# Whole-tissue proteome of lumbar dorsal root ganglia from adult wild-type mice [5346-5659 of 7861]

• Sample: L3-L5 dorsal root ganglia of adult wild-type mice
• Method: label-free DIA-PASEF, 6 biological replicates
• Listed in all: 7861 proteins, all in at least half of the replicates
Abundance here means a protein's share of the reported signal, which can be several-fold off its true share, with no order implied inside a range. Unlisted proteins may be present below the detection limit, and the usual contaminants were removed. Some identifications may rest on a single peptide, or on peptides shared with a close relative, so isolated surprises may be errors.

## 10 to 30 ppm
gene_name	name
Adal	
Adam9	Disintegrin and metalloproteinase domain-containing protein 9
Adcy9	Adenylate cyclase type 9
Aldh16a1	Aldehyde dehydrogenase family 16 member A1
Alg8	Dolichyl pyrophosphate Glc1Man9GlcNAc2 alpha-1,3-glucosyltransferase
Anapc7	Anaphase-promoting complex subunit 7
Ankib1	Ankyrin repeat and IBR domain-containing protein 1
Ap4e1	AP-4 complex subunit epsilon-1
Ap4m1	AP-4 complex subunit mu-1
Ap5b1	AP-5 complex subunit beta-1
Arhgap27	Rho GTPase-activating protein 27
Arhgap32	Rho GTPase-activating protein 32
Arhgef10l	Rho guanine nucleotide exchange factor 10-like protein
Arhgef18	Rho guanine nucleotide exchange factor 18
Arid1b	AT-rich interactive domain-containing protein 1B
Armt1	Damage-control phosphatase ARMT1
Ascc2	Activating signal cointegrator 1 complex subunit 2
Astn2	Astrotactin-2
Atg2a	Autophagy-related protein 2 homolog A
Atp11a	Phospholipid-transporting ATPase IH
Atp9b	Probable phospholipid-transporting ATPase IIB
Axl	Tyrosine-protein kinase receptor UFO
B3galnt1	UDP-GalNAc:beta-1,3-N-acetylgalactosaminyltransferase 1
Bbs1	BBSome complex member BBS1
Bcl2l2	Bcl-2-like protein 2
Bloc1s2	Biogenesis of lysosome-related organelles complex 1 subunit 2
Bop1	Ribosome biogenesis protein BOP1
Btd	Biotinidase
Camkk2	Calcium/calmodulin-dependent protein kinase kinase 2
Camsap1	Calmodulin-regulated spectrin-associated protein 1
Cant1	Soluble calcium-activated nucleotidase 1
Ccdc134	Coiled-coil domain-containing protein 134
Ccdc50	Coiled-coil domain-containing protein 50
Ccm2	Cerebral cavernous malformations protein 2 homolog
Ccz1	Vacuolar fusion protein CCZ1 homolog
Cd36	Platelet glycoprotein 4
Cd68	Macrosialin
Cdc73	Parafibromin
Cdk16/Cdk17	Cyclin-dependent kinase 16
Cerk	Ceramide kinase
Cetn1/Cetn2	Centrin-1
Cgref1	Cell growth regulator with EF hand domain protein 1
Clk3	Dual specificity protein kinase CLK3
Cln5	Bis(monoacylglycero)phosphate synthase CLN5
Coil	Coilin
Coq4	Ubiquinone biosynthesis protein COQ4 homolog, mitochondrial
Coq8b	Atypical kinase COQ8B, mitochondrial
Cpeb4	Cytoplasmic polyadenylation element-binding protein 4
Cpn1	Carboxypeptidase N catalytic chain
Cpn2	Carboxypeptidase N subunit 2
Crtap	Cartilage-associated protein
Crtc3	CREB-regulated transcription coactivator 3
Csdc2	Cold shock domain-containing protein C2
Ctr9	RNA polymerase-associated protein CTR9 homolog
Cttnbp2	Cortactin-binding protein 2
Cyp1b1	Cytochrome P450 1B1
Cyp2d11/Cyp2d26	Cytochrome P450 2D11
Cyp39a1	24-hydroxycholesterol 7-alpha-hydroxylase
D17h6s53e	Uncharacterized protein C6orf47 homolog
Dcp1a	mRNA-decapping enzyme 1A
Dcun1d5	DCN1-like protein 5
Ddhd2	Triacylglycerol hydrolase DDHD2
Dgat1	Diacylglycerol O-acyltransferase 1
Dhrs13	Dehydrogenase/reductase SDR family member 13
Dhx32	Putative pre-mRNA-splicing factor ATP-dependent RNA helicase DHX32
Dnajc14	DnaJ homolog subfamily C member 14
Dnlz	DNL-type zinc finger protein
Dnmt1	DNA (cytosine-5)-methyltransferase 1
Dock4	Dedicator of cytokinesis protein 4
Dock6	Dedicator of cytokinesis protein 6
Dohh	Deoxyhypusine hydroxylase
Dop1a	Protein DOP1A
Dph5	Diphthine methyl ester synthase
Dtx3l	E3 ubiquitin-protein ligase DTX3L
Dusp22	Dual specificity protein phosphatase 22
Ednrb	Endothelin receptor type B
Eef2k	Eukaryotic elongation factor 2 kinase
Efr3b	Protein EFR3 homolog B
Egln1	Egl nine homolog 1
Elovl7	Very long chain fatty acid elongase 7
Evi5	Ecotropic viral integration site 5 protein
Exoc6	Exocyst complex component 6
Exosc2	Exosome complex component RRP4
Ext2	Exostosin-2
Eya3	Protein phosphatase EYA3
F8a1	40-kDa huntingtin-associated protein
Fam120b	Constitutive coactivator of peroxisome proliferator-activated receptor gamma
Fam3a	Protein FAM3A
Fam76b	Protein FAM76B
Fen1	Flap endonuclease 1
Frrs1l	DOMON domain-containing protein FRRS1L
Fxn	Frataxin, mitochondrial
Gad1	Glutamate decarboxylase 1
Gfm2	Ribosome-releasing factor 2, mitochondrial
Gfod2	Glucose-fructose oxidoreductase domain-containing protein 2
Ggact	Gamma-glutamylaminecyclotransferase
Ggh	Gamma-glutamyl hydrolase
Gid8	Glucose-induced degradation protein 8 homolog
Git2	ARF GTPase-activating protein GIT2
Gnl3	Guanine nucleotide-binding protein-like 3
Gnptab	N-acetylglucosamine-1-phosphotransferase subunits alpha/beta
Gria2	Glutamate receptor 2
Grpel2	GrpE protein homolog 2, mitochondrial
Gstm4	Glutathione S-transferase Mu 4
Gtf2h2	General transcription factor IIH subunit 2
Gtpbp8	GTP-binding protein 8
Hif1an	Hypoxia-inducible factor 1-alpha inhibitor
Hp	Haptoglobin
Hypk	Huntingtin-interacting protein K
Ica1	Islet cell autoantigen 1
Igfbp6	Insulin-like growth factor-binding protein 6
Imp3	U3 small nucleolar ribonucleoprotein protein IMP3
Impa2	Inositol monophosphatase 2
Ints11	Integrator complex subunit 11
Ipo13	Importin-13
Irak1	Interleukin-1 receptor-associated kinase 1
Irf2bpl	Probable E3 ubiquitin-protein ligase IRF2BPL
Isy1	Pre-mRNA-splicing factor ISY1 homolog
Kalrn/Trio	Kalirin
Kank3	KN motif and ankyrin repeat domain-containing protein 3
Kcna6	Potassium voltage-gated channel subfamily A member 6
Kctd8	BTB/POZ domain-containing protein KCTD8
Klhl42	Kelch-like protein 42
Klhl9	Kelch-like protein 9
Lhpp	Phospholysine phosphohistidine inorganic pyrophosphate phosphatase
Lig3	DNA ligase 3
Lrch1	Leucine-rich repeat and calponin homology domain-containing protein 1
Lysmd2	LysM and putative peptidoglycan-binding domain-containing protein 2
Maneal	Glycoprotein endo-alpha-1,2-mannosidase-like protein
Map3k5	Mitogen-activated protein kinase kinase kinase 5
Mark3	MAP/microtubule affinity-regulating kinase 3
Mavs	Mitochondrial antiviral-signaling protein
Max	Protein max
Mbd3	Methyl-CpG-binding domain protein 3
Mctp1	Multiple C2 and transmembrane domain-containing protein 1
Mcub	Calcium uniporter regulatory subunit MCUb, mitochondrial
Me3	NADP-dependent malic enzyme, mitochondrial
Meak7	MTOR-associated protein MEAK7
Med12	Mediator of RNA polymerase II transcription subunit 12
Med27	Mediator of RNA polymerase II transcription subunit 27
Megf8	Multiple epidermal growth factor-like domains protein 8
Mettl9	Protein-L-histidine N-pros-methyltransferase
Mgp	Matrix Gla protein
Mkln1	Muskelin
Mmaa	Methylmalonic aciduria type A homolog, mitochondrial
Mmp2	72 kDa type IV collagenase
Mocs2	
Mocs3	Adenylyltransferase and sulfurtransferase MOCS3
Morf4l1	Mortality factor 4-like protein 1
Mpzl2	Myelin protein zero-like protein 2
Mrgprf	Mas-related G-protein coupled receptor member F
Mrpl20	Large ribosomal subunit protein bL20m
Mrpl27	Large ribosomal subunit protein bL27m
Mrpl33	Large ribosomal subunit protein bL33m
Mrpl54	Large ribosomal subunit protein mL54
Mrps33	Small ribosomal subunit protein mS33
Mt-Cyb	Cytochrome b
Mtg1	Mitochondrial ribosome-associated GTPase 1
Mtm1	Myotubularin
Mtmr10	Myotubularin-related protein 10
Mtmr3	Phosphatidylinositol-3,5-bisphosphate 3-phosphatase MTMR3
Myo7a	Unconventional myosin-VIIa
Nat9	Alpha/beta-tubulin-N-acetyltransferase 9
Ncan	Neurocan core protein
Nckap1l	Nck-associated protein 1-like
Negr1	Neuronal growth regulator 1
Nfkb2	Nuclear factor NF-kappa-B p100 subunit
Nicn1	Nicolin-1
Nipal3	NIPA-like protein 3
Nme7	Nucleoside diphosphate kinase homolog 7
Nopchap1	NOP protein chaperone 1
Nos1	Nitric oxide synthase 1
Nup58	Nucleoporin p58/p45
Nwd2	NACHT and WD repeat domain-containing protein 2
Ormdl1	ORM1-like protein 1
Osbpl11	Oxysterol-binding protein-related protein 11
Otud7a/Otud7b	OTU domain-containing protein 7A
Otud7b	OTU domain-containing protein 7B
Pak3	Serine/threonine-protein kinase PAK 3
Pals1	Protein PALS1
Parg	Poly(ADP-ribose) glycohydrolase
Parm1	Prostate androgen-regulated mucin-like protein 1 homolog
Parp12	Protein mono-ADP-ribosyltransferase PARP12
Pecam1	Platelet endothelial cell adhesion molecule
Pecr	Peroxisomal trans-2-enoyl-CoA reductase
Pex13	Peroxisomal membrane protein PEX13
Pex26	Peroxisome assembly protein 26
Pgghg	Protein-glucosylgalactosylhydroxylysine glucosidase
Phaf1	Phagosome assembly factor 1
Phkb	Phosphorylase b kinase regulatory subunit beta
Pi4kb	Phosphatidylinositol 4-kinase beta
Pigz	GPI alpha-1,2-mannosyltransferase 4
Plekha1	Pleckstrin homology domain-containing family A member 1
Plekhf2	Pleckstrin homology domain-containing family F member 2
Podxl	Podocalyxin
Pole3	DNA polymerase epsilon subunit 3
Polr3d	DNA-directed RNA polymerase III subunit RPC4
Pomk	Protein O-mannose kinase
Ppil2	RING-type E3 ubiquitin-protein ligase PPIL2
Ppil3	Peptidyl-prolyl cis-trans isomerase-like 3
Ppm1k	Protein phosphatase Mn(2+)-dependent 1K
Ppp1r1a	Protein phosphatase 1 regulatory subunit 1A
Ppp6r2	Serine/threonine-protein phosphatase 6 regulatory subunit 2
Prg2	Bone marrow proteoglycan
Ptpn9	Tyrosine-protein phosphatase non-receptor type 9
Ptprs	Receptor-type tyrosine-protein phosphatase S
Ptrhd1	Putative peptidyl-tRNA hydrolase PTRHD1
Pus7	Pseudouridylate synthase 7 homolog
Pxk	PX domain-containing protein kinase-like protein
Qsox2	Sulfhydryl oxidase 2
Rac2	Ras-related C3 botulinum toxin substrate 2
Rasip1	Ras-interacting protein 1
Rb1cc1	RB1-inducible coiled-coil protein 1
Rbm10	
Rbm4	RNA-binding protein 4
Reck	Reversion-inducing cysteine-rich protein with Kazal motifs
Reps1	RalBP1-associated Eps domain-containing protein 1
Retreg1	Reticulophagy regulator 1
Rfx1	MHC class II regulatory factor RFX1
Ric3	Protein RIC-3
Rnf123	E3 ubiquitin-protein ligase RNF123
Rnf181	E3 ubiquitin-protein ligase RNF181
Rpf2	Ribosome production factor 2 homolog
Rpia	Ribose-5-phosphate isomerase
Sap30l	Histone deacetylase complex subunit SAP30L
Sdc4	Syndecan-4
Secisbp2l	Selenocysteine insertion sequence-binding protein 2-like
Selenos	Selenoprotein S
Senp3	Sentrin-specific protease 3
Serinc3	Serine incorporator 3
Sgf29	SAGA-associated factor 29
Sh2b1	SH2B adapter protein 1
Sh3bp1	SH3 domain-binding protein 1
Siae	Sialate O-acetylesterase
Sik3	Serine/threonine-protein kinase SIK3
Slc22a3	Solute carrier family 22 member 3
Slc25a29	Mitochondrial basic amino acids transporter
Slc25a30	Kidney mitochondrial carrier protein 1
Slc29a2	Equilibrative nucleoside transporter 2
Slc30a1	Proton-coupled zinc antiporter SLC30A1
Slc30a5	Proton-coupled zinc antiporter SLC30A5
Slc33a1	Acetyl-coenzyme A transporter 1
Slc36a2	Proton-coupled amino acid transporter 2
Slc5a3	Sodium/myo-inositol cotransporter
Slc66a3	Solute carrier family 66 member 3
Slco2a1	Solute carrier organic anion transporter family member 2A1
Smpd3	Sphingomyelin phosphodiesterase 3
Snx13	Sorting nexin-13
Sox10	Transcription factor SOX-10
Srbd1	S1 RNA-binding domain-containing protein 1
St3gal6	Type 2 lactosamine alpha-2,3-sialyltransferase
Stk38	Serine/threonine-protein kinase 38
Sugp1	SURP and G-patch domain-containing protein 1
Sumf1	Formylglycine-generating enzyme
Tac1	Protachykinin-1
Taok2	Serine/threonine-protein kinase TAO2
TCAIM	T-cell activation inhibitor, mitochondrial
Tceal5	Transcription elongation factor A protein-like 5
Tcp11l2	T-complex protein 11-like protein 2
Thoc1	THO complex subunit 1
Thoc5	THO complex subunit 5 homolog
Thsd7a	Thrombospondin type-1 domain-containing protein 7A
Timm21	Mitochondrial import inner membrane translocase subunit Tim21
Timm8b	Mitochondrial import inner membrane translocase subunit Tim8 B
Timp3	Metalloproteinase inhibitor 3
Tlr3	Toll-like receptor 3
Tma7	Translation machinery-associated protein 7
Tmbim6	Bax inhibitor 1
Tmem119	Transmembrane protein 119
Tmem132e	Transmembrane protein 132E
Tmem177	Transmembrane protein 177
Tmem255a	Transmembrane protein 255A
Tmprss13	Transmembrane protease serine 13
Tomm6	Mitochondrial import receptor subunit TOM6 homolog
Topbp1	DNA topoisomerase 2-binding protein 1
Tpgs1	Tubulin polyglutamylase complex subunit 1
Tpmt	Thiopurine S-methyltransferase
Traf2	TNF receptor-associated factor 2
Trappc10	Trafficking protein particle complex subunit 10
Trim16	Tripartite motif-containing protein 16
Trmt61a	tRNA (adenine(58)-N(1))-methyltransferase catalytic subunit TRMT61A
Trmu	Mitochondrial tRNA-specific 2-thiouridylase 1
Trp53i11	Tumor protein p53-inducible protein 11
Tsc2	Tuberin
Tsc22d4	TSC22 domain family protein 4
Tspan14	Tetraspanin-14
Ttbk2	Tau-tubulin kinase 2
Ttc4	Tetratricopeptide repeat protein 4
Ttll1	Polyglutamylase complex subunit TTLL1
Tubgcp4	Gamma-tubulin complex component 4
Tubgcp6	Gamma-tubulin complex component 6
Tut7	Terminal uridylyltransferase 7
Txnrd3	Thioredoxin reductase 3
Ube2e1	Ubiquitin-conjugating enzyme E2 E1
Ube2q1	Ubiquitin-conjugating enzyme E2 Q1
Unk	RING finger protein unkempt homolog
Usp30	Ubiquitin carboxyl-terminal hydrolase 30
Usp46	Ubiquitin carboxyl-terminal hydrolase 46
Vav3	Guanine nucleotide exchange factor VAV3
Vgf	Neurosecretory protein VGF
Wapl	Wings apart-like protein homolog
Wdr45b	WD repeat domain phosphoinositide-interacting protein 3
Wdtc1	WD and tetratricopeptide repeats protein 1
Xab2	Pre-mRNA-splicing factor SYF1
Xpo6	Exportin-6
Zbtb8os	Protein archease
Zc3h11a	Zinc finger CCCH domain-containing protein 11A
Zc3h18	Zinc finger CCCH domain-containing protein 18
Zdhhc20	Palmitoyltransferase ZDHHC20
Zdhhc21	Palmitoyltransferase ZDHHC21
Zfyve16	Zinc finger FYVE domain-containing protein 16
Zmiz1	Zinc finger MIZ domain-containing protein 1
Zmym2	Zinc finger MYM-type protein 2
Znf622	Cytoplasmic 60S subunit biogenesis factor ZNF622